== Fatty acids and bile acids in stool of healthy omnivorous human donors (C18 LC-MS, negative ion mode) ==

Stool from healthy adult fecal microbiota transplant donors eating an omnivorous diet was extracted with methanol and profiled by reversed-phase C18 chromatography in negative ion mode, which detects free fatty acids, bile acids and other acidic lipids. Gut bacteria deconjugate the taurine- and glycine-bound bile acids secreted by the liver and convert primary bile acids into secondary ones such as deoxycholic and lithocholic acid.

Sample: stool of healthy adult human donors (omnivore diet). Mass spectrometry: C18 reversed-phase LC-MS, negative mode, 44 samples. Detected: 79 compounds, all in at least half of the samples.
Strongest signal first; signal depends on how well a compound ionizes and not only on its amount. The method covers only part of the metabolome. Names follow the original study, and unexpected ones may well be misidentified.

1. alpha-Linolenic acid
2. gamma-Linolenic acid
3. Deoxycholic acid
4. Oleic acid
5. Palmitic acid
6. Stearic acid
7. Linoleic acid
8. Urobilin
9. Lithocholic acid
10. Dodecanedioic acid
11. 2-Hydroxyhexadecanoic acid
12. Myristic acid
13. Pentadecanoic acid
14. Heptadecanoic acid
15. Eicosenoic acid
16. Cholic acid
17. Phenyllactic acid
18. Arachidic acid
19. Palmitoleic acid
20. Arachidonic acid
21. Eicosatrienoic acid
22. Hyodeoxycholic acid or Ursodeoxycholic acid
23. Oleanolic acid
24. Azelaic acid
25. alpha-Muricholic acid
26. Eicosadienoic acid
27. Chenodeoxycholic acid
28. Adrenic acid
29. Dimethyluric acid
30. 2-Hydroxyoctanoic acid
31. Hydrocinnamic acid
32. 12,13-DiHOME
33. 13-Docosenoic acid
34. 9,10-DiHOME
35. Docosapentaenoic acid
36. Docosahexaenoic acid
37. 13-HODE
38. Mandelic acid
39. Hexadecanedioic acid
40. Lauric acid
41. Sebacic acid
42. Undecanedioic acid
43. Tetradecanedioic acid
44. Carnosol
45. Nonadecanoic acid
46. Phytanic acid
47. alpha-CEHC: seen in 37 of 44
48. 4-Hydroxystyrene
49. Porphobilinogen
50. Oxypurinol
51. Glycocholic acid
52. 17-Methylstearic acid
53. Eicosapentaenoic acid
54. 4-Hydroxyphenylacetic acid
55. Taurocholic acid
56. Taurolithocholic acid: seen in 24 of 44
57. Capric acid
58. Levulinic acid
59. Taurochenodeoxycholic acid
60. Glycodeoxycholic acid
61. Taurodeoxycholic acid
62. Glycochenodeoxycholic acid
63. Hexanoic acid
64. N-Acetyltyrosine
65. Theophylline
66. Pregnenolone sulfate: seen in 33 of 44
67. Saccharin
68. Myristoleic acid
69. Palmitoylethanolamide
70. 5,6-DiHETE
71. LPC O-16:0: seen in 40 of 44
72. Heptanoic acid: seen in 40 of 44
73. N-Acetylalanine
74. N-Formylmethionine
75. Salicylic acid
76. Glycoursodeoxycholic acid
77. Eicosanedioic acid
78. 3-Hydroxydecanoic acid
79. Indoleacetic acid

Among bile acids, secondary ones dominate: deoxycholic and lithocholic acid rank far above the primary cholic acid, and taurine or glycine conjugates sit near the bottom, consistent with extensive bacterial deconjugation and dehydroxylation in the colon. Plant-derived compounds such as oleanolic acid and carnosol point to dietary sources.